# Surfactant protein C (Sftpc) in Rattus norvegicus

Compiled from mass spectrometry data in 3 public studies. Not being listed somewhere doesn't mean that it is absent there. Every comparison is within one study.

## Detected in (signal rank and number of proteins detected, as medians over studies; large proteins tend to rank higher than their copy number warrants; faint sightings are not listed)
- lung — rank 1100 of 5100 (3 studies, 690 to 1400)

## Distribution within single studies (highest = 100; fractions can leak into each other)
- lung 100

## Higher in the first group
- 24 h after oleic acid vs before treatment [lung tissue of rats]: 1.7× (n=3)

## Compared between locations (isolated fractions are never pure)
- kidney vs lung [Rattus norvegicus]: quantified only in lung (n=8, technical repeats)
- lung vs kidney [Rattus norvegicus]: quantified only in lung (n=4)